Homocarnosine

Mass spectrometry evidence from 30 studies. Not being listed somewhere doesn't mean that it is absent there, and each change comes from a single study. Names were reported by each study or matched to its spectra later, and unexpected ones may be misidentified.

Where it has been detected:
blood serum (Mus musculus); 4 studies
cerebrospinal fluid (Homo sapiens); 3 studies
gastrocnemius muscle (Mus musculus); 3 studies
blood plasma (Mus musculus); 3 studies
skeletal muscle (Bos taurus); 2 studies
urine (Homo sapiens); 2 studies
brain (Mus musculus); 2 studies
liver (Rattus norvegicus); 2 studies
blood plasma (Homo sapiens); 1 study
A375 cells (Homo sapiens); 1 study
blood serum (Homo sapiens); 1 study
MDA-MB-453 cells (Homo sapiens); 1 study
IMR-90 cells (Homo sapiens); 1 study
hindbrain (Mus musculus); 1 study
lung (Mus musculus); 1 study
heart (Mus musculus); 1 study
kidney (Mus musculus); 1 study
hippocampus (Mus musculus); 1 study
colon mucosa (Mus musculus); 1 study
CAR-T cells (Mus musculus); 1 study
hippocampus (Rattus norvegicus); 1 study

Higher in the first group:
aged (28 months) vs young (8 weeks), in gastrocnemius muscle of male C57BL/6J mice: 1.8× (n=5)
ischemic acute kidney injury (4 h) vs sham surgery (4 h), in lung of adult male C57BL/6 mice: 1.8× (n=10)
ischemic acute kidney injury (24 h) vs sham surgery (24 h), in lung of adult male C57BL/6 mice: 2.6× (n=10)
ischemic acute kidney injury (7 days) vs sham surgery (7 days), in lung of adult male C57BL/6 mice: 1.9× (n=6)

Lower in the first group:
FoxO1 transgenic vs wild type, in gastrocnemius muscle of 11-week-old male C57BL/6J mice: 5.7× (n=4)